== Xenopus tropicalis pgd (6-phosphogluconate dehydrogenase, decarboxylating) [A0A6I8QLA7] ==

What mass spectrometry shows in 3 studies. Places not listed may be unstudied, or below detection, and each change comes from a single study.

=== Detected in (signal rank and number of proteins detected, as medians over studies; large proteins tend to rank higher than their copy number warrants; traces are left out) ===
- toe tip with claw	#140 of 2100 (1 study)
- toe tip	#230 of 2300 (1 study)
- back skin	#350 of 2100 (1 study)
- embryo	#420 of 1900 (1 study)

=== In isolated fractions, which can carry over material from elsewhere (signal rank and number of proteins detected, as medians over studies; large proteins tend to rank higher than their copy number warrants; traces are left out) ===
- skin, stratum corneum	#120 of 1200 (1 study)

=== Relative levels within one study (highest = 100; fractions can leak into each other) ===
- toe tip with claw 100, toe tip 57, back skin 44

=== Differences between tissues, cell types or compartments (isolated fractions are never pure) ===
- Xenopus tropicalis; clawed inner toe tips vs back skin: 2.2× higher (n=3)